**TG 16:0_18:1_23:1**

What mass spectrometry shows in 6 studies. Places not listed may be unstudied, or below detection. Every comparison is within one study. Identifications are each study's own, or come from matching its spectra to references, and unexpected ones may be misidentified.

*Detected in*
head (Drosophila melanogaster)	1 study
bone (Homo sapiens)	1 study
superior frontal grey matter (Homo sapiens)	1 study
superior frontal white matter (Homo sapiens)	1 study
superior parietal grey matter (Homo sapiens)	1 study
superior parietal white matter (Homo sapiens)	1 study
MIA PaCa-2 cells (Homo sapiens)	1 study
adipose tissue (Mus musculus)	1 study
CD8+ T cells (Mus musculus)	1 study

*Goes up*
phosphoethanolamine (3 days) vs control medium — activated OT-I CD8+ T cells from mice expanded in culture — 1.7× (n=5)
phosphoethanolamine (5 days) vs control medium — activated OT-I CD8+ T cells from mice expanded in culture — 1.7× (n=5)